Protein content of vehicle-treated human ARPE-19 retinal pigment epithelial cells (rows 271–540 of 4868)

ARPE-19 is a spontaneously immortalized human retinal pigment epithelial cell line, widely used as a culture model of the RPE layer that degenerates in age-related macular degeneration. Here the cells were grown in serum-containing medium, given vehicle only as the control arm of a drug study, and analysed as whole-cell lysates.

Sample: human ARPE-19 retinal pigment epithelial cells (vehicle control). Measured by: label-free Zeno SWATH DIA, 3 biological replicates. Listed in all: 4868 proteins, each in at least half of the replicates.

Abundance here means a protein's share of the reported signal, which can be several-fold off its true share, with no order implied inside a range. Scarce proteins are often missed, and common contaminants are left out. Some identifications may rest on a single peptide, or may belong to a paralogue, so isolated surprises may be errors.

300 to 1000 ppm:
Acetyl-CoA acetyltransferase, cytosolic (ACAT2); ATP-citrate synthase (ACLY); Actin-related protein 3 (ACTR3); Actin-related protein 3B (ACTR3B); Adenosylhomocysteinase (AHCY); Aldo-keto reductase family 1 member B1 (AKR1B1); CD166 antigen (ALCAM); THO complex subunit 4 (ALYREF); Acidic leucine-rich nuclear phosphoprotein 32 family member A (ANP32A); Acidic leucine-rich nuclear phosphoprotein 32 family member B (ANP32B); Annexin A4 (ANXA4); AP-2 complex subunit beta (AP2B1); AP-2 complex subunit sigma (AP2S1); Adipocyte plasma membrane-associated protein (APMAP); Adenine phosphoribosyltransferase (APRT); Rho GTPase-activating protein 1 (ARHGAP1); Rho GDP-dissociation inhibitor 1 (ARHGDIA); Actin-related protein 2/3 complex subunit 2 (ARPC2); Actin-related protein 2/3 complex subunit 5 (ARPC5); ATP synthase F(0) complex subunit f, mitochondrial (ATP5MF); ATP synthase peripheral stalk subunit b, mitochondrial (ATP5PB); ATP synthase peripheral stalk subunit OSCP, mitochondrial (ATP5PO); Caldesmon (CALD1); F-actin-capping protein subunit beta (CAPZB); Carbonyl reductase [NADPH] 1 (CBR1); T-complex protein 1 subunit beta (CCT2); T-complex protein 1 subunit gamma (CCT3); T-complex protein 1 subunit delta (CCT4).
T-complex protein 1 subunit zeta (CCT6A); T-complex protein 1 subunit eta (CCT7); T-complex protein 1 subunit theta (CCT8); CD151 antigen (CD151); CD44 antigen (CD44); CD59 glycoprotein (CD59); CD63 antigen (CD63); Cell division control protein 42 homolog (CDC42); Protein CDV3 homolog (CDV3); Cytoskeleton-associated protein 4 (CKAP4); UMP-CMP kinase (CMPK1); Coatomer subunit alpha (COPA); Cytochrome c oxidase subunit 4 isoform 1, mitochondrial (COX4I1); Cytochrome c oxidase subunit 5B, mitochondrial (COX5B); Carbamoyl-phosphate synthase [ammonia], mitochondrial (CPS1); Citrate synthase, mitochondrial (CS); Exportin-2 (CSE1L); Dipeptidyl peptidase 1 (CTSC); Src substrate cortactin (CTTN); NADH-cytochrome b5 reductase 3 (CYB5R3); Aspartate--tRNA ligase, cytoplasmic (DARS1); Dolichyl-diphosphooligosaccharide--protein glycosyltransferase 48 kDa subunit (DDOST); D-dopachrome decarboxylase (DDT); Probable ATP-dependent RNA helicase DDX17 (DDX17); ATP-dependent RNA helicase DDX39A (DDX39A); Probable ATP-dependent RNA helicase DDX5 (DDX5); ATP-dependent RNA helicase A (DHX9); Cytoplasmic dynein 1 heavy chain 1 (DYNC1H1).
Eukaryotic initiation factor 4A-II (EIF4A2); Eukaryotic translation initiation factor 5A-1-like (EIF5AL1); Eukaryotic translation initiation factor 6 (EIF6); Epidermal growth factor receptor substrate 15 (EPS15); Endoplasmic reticulum resident protein 29 (ERP29); Fatty acid synthase (FASN); rRNA 2'-O-methyltransferase fibrillarin (FBL); Farnesyl pyrophosphate synthase (FDPS); Four and a half LIM domains protein 2 (FHL2); Peptidyl-prolyl cis-trans isomerase FKBP10 (FKBP10); Peptidyl-prolyl cis-trans isomerase FKBP1A (FKBP1A); Peptidyl-prolyl cis-trans isomerase FKBP3 (FKBP3); RNA-binding protein FUS (FUS); Ras GTPase-activating protein-binding protein 1 (G3BP1); Lactoylglutathione lyase (GLO1); Guanine nucleotide-binding protein G(i) subunit alpha-2 (GNAI2); Guanine nucleotide-binding protein G(I)/G(S)/G(T) subunit beta-1 (GNB1); N-acetylglucosamine-6-sulfatase (GNS); Gelsolin (GSN); Histone H2A.J (H2AJ); Histone H2B type 2-E (H2BC21); Hepatoma-derived growth factor (HDGF); Hexokinase-1 (HK1); HLA class I histocompatibility antigen, B alpha chain (HLA-B); High mobility group protein B1 (HMGB1); High mobility group protein B2 (HMGB2); Heterogeneous nuclear ribonucleoprotein A3 (HNRNPA3); Heterogeneous nuclear ribonucleoprotein D-like (HNRNPDL).
Heterogeneous nuclear ribonucleoprotein L (HNRNPL); Heterochromatin protein 1-binding protein 3 (HP1BP3); Very-long-chain 3-oxoacyl-CoA reductase (HSD17B12); Stress-70 protein, mitochondrial (HSPA9); Hypoxia up-regulated protein 1 (HYOU1); Isocitrate dehydrogenase [NADP], mitochondrial (IDH2); Interleukin enhancer-binding factor 2 (ILF2); Interleukin enhancer-binding factor 3 (ILF3); Ras GTPase-activating-like protein IQGAP1 (IQGAP1); Integrin alpha-3 (ITGA3); Integrin alpha-V (ITGAV); KH domain-containing, RNA-binding, signal transduction-associated protein 1 (KHDRBS1); Importin subunit beta-1 (KPNB1); Glutathione S-transferase LANCL1 (LANCL1); Vesicular integral-membrane protein VIP36 (LMAN2); Lamin-B1 (LMNB1); Leucine-rich repeat-containing protein 59 (LRRC59); Melanoma-associated antigen D2 (MAGED2); Microtubule-associated protein 4 (MAP4); Malate dehydrogenase, mitochondrial (MDH2); Cytochrome c oxidase subunit 2 (MT-CO2); Metallothionein-1E (MT1E); C-1-tetrahydrofolate synthase, cytoplasmic (MTHFD1); Major vault protein (MVP); Myeloid-associated differentiation marker (MYADM); Unconventional myosin-Ic (MYO1C); N-acetylneuraminate-9-phosphate synthase (NANS); Nucleosome assembly protein 1-like 4 (NAP1L4).
Na(+)/H(+) exchange regulatory cofactor NHE-RF1 (NHERF1); Puromycin-sensitive aminopeptidase (NPEPPS); Nuclear protein localization protein 4 homolog (NPLOC4); NAD(P)H dehydrogenase [quinone] 1 (NQO1); 5'-nucleotidase (NT5E); Obg-like ATPase 1 (OLA1); P08107; P62158; Proliferation-associated protein 2G4 (PA2G4); Polyadenylate-binding protein 1 (PABPC1); Platelet-activating factor acetylhydrolase IB subunit alpha2 (PAFAH1B2); Palladin (PALLD); Proliferating cell nuclear antigen (PCNA); Programmed cell death 6-interacting protein (PDCD6IP); Protein disulfide-isomerase A4 (PDIA4); Protein disulfide-isomerase A6 (PDIA6); PDZ and LIM domain protein 5 (PDLIM5); Sister chromatid cohesion protein PDS5 homolog B (PDS5B); Pyridoxal kinase (PDXK); ATP-dependent 6-phosphofructokinase, platelet type (PFKP); Phosphoglucomutase-1 (PGM1); Membrane-associated progesterone receptor component 2 (PGRMC2); Prohibitin 1 (PHB1); Prohibitin-2 (PHB2); D-3-phosphoglycerate dehydrogenase (PHGDH); Procollagen-lysine,2-oxoglutarate 5-dioxygenase 2 (PLOD2); Plastin-3 (PLS3); Inorganic pyrophosphatase (PPA1).
Protein phosphatase methylesterase 1 (PPME1); Serine/threonine-protein phosphatase PP1-beta catalytic subunit (PPP1CB); Serine/threonine-protein phosphatase 2A 65 kDa regulatory subunit A alpha isoform (PPP2R1A); Glucosidase 2 subunit beta (PRKCSH); DNA-dependent protein kinase catalytic subunit (PRKDC); Ribose-phosphate pyrophosphokinase 1 (PRPS1); Proteasome subunit alpha type-1 (PSMA1); Proteasome subunit alpha type-2 (PSMA2); Proteasome subunit alpha type-3 (PSMA3); Proteasome subunit alpha type-4 (PSMA4); Proteasome subunit alpha type-7 (PSMA7); Proteasome subunit beta type-1 (PSMB1); Proteasome subunit beta type-4 (PSMB4); Proteasome subunit beta type-6 (PSMB6); 26S proteasome regulatory subunit 4 (PSMC1); 26S proteasome regulatory subunit 7 (PSMC2); Proteasome activator complex subunit 1 (PSME1); Glycogen phosphorylase, brain form (PYGB); Ras-related protein Rab-1B (RAB1B); Ras-related protein Rab-5B (RAB5B); Ras-related protein Rab-7a (RAB7A); UV excision repair protein RAD23 homolog B (RAD23B); Ras-related protein Ral-B (RALB); E3 SUMO-protein ligase RanBP2 (RANBP2); Histone-binding protein RBBP4 (RBBP4); Histone-binding protein RBBP7 (RBBP7); RNA-binding motif protein, X chromosome (RBMX); Reticulocalbin-1 (RCN1).
Oligoribonuclease, mitochondrial (REXO2); Rho-related GTP-binding protein RhoG (RHOG); Ribonuclease inhibitor (RNH1); Ribosomal protein uL16-like (RPL10L); Large ribosomal subunit protein uL13 (RPL13A); Large ribosomal subunit protein eL14 (RPL14); Large ribosomal subunit protein uL22 (RPL17); Large ribosomal subunit protein eL20 (RPL18A); Large ribosomal subunit protein eL19 (RPL19); Large ribosomal subunit protein eL21 (RPL21); Large ribosomal subunit protein eL28 (RPL28); Large ribosomal subunit protein eL36 (RPL36); Putative ribosomal protein eL39-like 5 (RPL39P5); Large ribosomal subunit protein uL6 (RPL9); Dolichyl-diphosphooligosaccharide--protein glycosyltransferase subunit 1 (RPN1); Small ribosomal subunit protein eS10 (RPS10); Small ribosomal subunit protein uS19 (RPS15); Small ribosomal subunit protein eS17 (RPS17); Small ribosomal subunit protein uS12 (RPS23); Ubiquitin-ribosomal protein eS31 fusion protein (RPS27A); Ribosomal protein eS27-like (RPS27L); Small ribosomal subunit protein uS14 (RPS29); Small ribosomal subunit protein eS4, Y isoform 2 (RPS4Y2); Small ribosomal subunit protein uS7 (RPS5); Ras-related protein R-Ras2 (RRAS2); Protein S100-A10 (S100A10); Small COPII coat GTPase SAR1A (SAR1A); Serine--tRNA ligase, cytoplasmic (SARS1).
Sterol carrier protein 2 (SCP2); Protein transport protein Sec61 subunit alpha isoform 1 (SEC61A1); Splicing factor, proline- and glutamine-rich (SFPQ); SH3 domain-binding glutamic acid-rich-like protein 3 (SH3BGRL3); Monocarboxylate transporter 4 (SLC16A3); ADP/ATP translocase 2 (SLC25A5); Amino acid transporter heavy chain SLC3A2 (SLC3A2); Staphylococcal nuclease domain-containing protein 1 (SND1); Small nuclear ribonucleoprotein E (SNRPE); Small nuclear ribonucleoprotein-associated protein N (SNRPN); Superoxide dismutase [Cu-Zn] (SOD1); Spectrin alpha chain, non-erythrocytic 1 (SPTAN1); Spectrin beta chain, non-erythrocytic 1 (SPTBN1); Sorcin (SRI); Signal recognition particle 9 kDa protein (SRP9); Serine/arginine-rich splicing factor 1 (SRSF1); Translocon-associated protein subunit alpha (SSR1); Hsc70-interacting protein (ST13); Putative protein FAM10A4 (ST13P4); Stress-induced-phosphoprotein 1 (STIP1); Activated RNA polymerase II transcriptional coactivator p15 (SUB1); Small ubiquitin-related modifier 2 (SUMO2); Surfeit locus protein 4 (SURF4); Heterogeneous nuclear ribonucleoprotein Q (SYNCRIP); Tubulin-specific chaperone A (TBCA); T-complex protein 1 subunit alpha (TCP1); Testin (TES); Thrombospondin-1 (THBS1).
Voltage-gated monoatomic cation channel TMEM109 (TMEM109); Tripeptidyl-peptidase 1 (TPP1); Translationally-controlled tumor protein (TPT1); Tubulin beta-6 chain (TUBB6); Elongation factor Tu, mitochondrial (TUFM); Thioredoxin domain-containing protein 17 (TXNDC17); Thioredoxin domain-containing protein 5 (TXNDC5); Ubiquitin-conjugating enzyme E2 D2 (UBE2D2); SUMO-conjugating enzyme UBC9 (UBE2I); Ubiquitin-conjugating enzyme E2 variant 1 (UBE2V1); Ubiquitin-conjugating enzyme E2 variant 2 (UBE2V2); Cytochrome b-c1 complex subunit 2, mitochondrial (UQCRC2); Non-selective voltage-gated ion channel VDAC1 (VDAC1); Non-selective voltage-gated ion channel VDAC2 (VDAC2); Y-box-binding protein 1 (YBX1); 14-3-3 protein theta (YWHAQ).

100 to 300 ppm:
Beta-centractin (ACTR1B); Alcohol dehydrogenase class-3 (ADH5); ATPase family gene 2 protein homolog A (AFG2A); PRA1 family protein 3 (ARL6IP5); Actin-related protein 2/3 complex subunit 1B (ARPC1B); Bifunctional purine biosynthesis protein ATIC (ATIC); ATP synthase F(0) complex subunit g, mitochondrial (ATP5MG); Clathrin light chain A (CLTA); Catenin alpha-1 (CTNNA1); Cathepsin Z (CTSZ); Dynactin subunit 2 (DCTN2); Decreased expression in renal and prostate cancer protein (DERPC); 3-beta-hydroxysteroid-Delta(8),Delta(7)-isomerase (EBP); Eukaryotic translation initiation factor 4H (EIF4H); Glucose-6-phosphate 1-dehydrogenase (G6PD); Heterogeneous nuclear ribonucleoprotein H (HNRNPH1); Hippocalcin-like protein 1 (HPCAL1); Hypoxanthine-guanine phosphoribosyltransferase (HPRT1); Leukotriene A-4 hydrolase (LTA4H); ATP-dependent 6-phosphofructokinase, liver type (PFKL); Membrane-associated progesterone receptor component 1 (PGRMC1); Serine/threonine-protein phosphatase 2A catalytic subunit alpha isoform (PPP2CA); Proteasome subunit alpha type-6 (PSMA6); 26S proteasome non-ATPase regulatory subunit 8 (PSMD8); Ras-related protein Rab-11A (RAB11A); RNA-binding protein Raly (RALY).
Large ribosomal subunit protein eL32 (RPL32); Large ribosomal subunit protein eL43 (RPL37A); Small ribosomal subunit protein eS4, Y isoform 1 (RPS4Y1); Dolichyl-diphosphooligosaccharide--protein glycosyltransferase subunit STT3A (STT3A).